**2-Acetolactic acid**

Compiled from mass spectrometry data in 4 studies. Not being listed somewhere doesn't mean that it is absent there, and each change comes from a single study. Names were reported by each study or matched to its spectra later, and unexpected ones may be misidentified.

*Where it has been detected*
cultured cells (Bacillus subtilis); 1 study
urine (Homo sapiens); 1 study
cultured cells (Mycobacterium tuberculosis); 1 study
cultured cells (Trypanosoma brucei brucei); 1 study

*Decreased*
MIPS15 (1 µM, 5 h) vs DMSO [cultured bloodstream-form Trypanosoma brucei brucei strain 427 cells]: 2-fold (n=4)
0.15 mM MnCl2 vs untreated [Bacillus subtilis mneP mneS mutant cells grown in LB]: 1.8-fold (n=3)